## Protein disulfide-isomerase (grp-58), Sus scrofa

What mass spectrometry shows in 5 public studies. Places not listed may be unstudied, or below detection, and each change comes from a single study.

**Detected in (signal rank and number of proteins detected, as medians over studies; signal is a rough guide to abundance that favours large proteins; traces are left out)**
granulosa cells | #16 of 4300 (1 study)
bladder urothelium | #13 of 490 (1 study)
small intestine submucosa | #65 of 1300 (1 study)
vocal fold | #110 of 1600 (1 study)
heart | #260 of 1400 (1 study)

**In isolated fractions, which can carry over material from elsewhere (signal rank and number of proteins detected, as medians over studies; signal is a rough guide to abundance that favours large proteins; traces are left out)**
seminal plasma, extracellular vesicles | #530 of 1800 (1 study)